**RETSAT – All-trans-retinol 13,14-reductase in Bos taurus [E1BDK9]**

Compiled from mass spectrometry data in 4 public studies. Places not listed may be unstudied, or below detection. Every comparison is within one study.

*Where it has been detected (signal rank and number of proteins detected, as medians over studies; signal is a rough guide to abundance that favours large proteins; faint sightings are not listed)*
kidney  no. 910 of 5200 (1 study)
myoblasts  no. 1700 of 4800 (1 study)
testis  no. 2900 of 4400 (1 study)
granulosa cells  no. 2800 of 4100 (1 study)